# Drosophila melanogaster Jafrac1 Thioredoxin peroxidase 1, isoform C

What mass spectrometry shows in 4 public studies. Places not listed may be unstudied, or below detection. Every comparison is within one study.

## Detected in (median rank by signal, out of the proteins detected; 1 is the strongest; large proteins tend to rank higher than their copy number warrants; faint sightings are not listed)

midgut — #170 of 1400 (2 studies, 98 to 240)
male accessory gland — #190 of 1500 (1 study)
female reproductive tract — #290 of 1700 (1 study)
trachea — #410 of 700 (1 study)

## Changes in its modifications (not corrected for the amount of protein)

K88 SUMOylation (diGly remnant on lysine) (X2JF59): ovaries of adult Drosophila melanogaster, Ni-affinity purified and K-GG enriched | 6xHis-SUMO-TR pull-down vs wild-type control pull-down | quantified only in His-SUMO (n=3)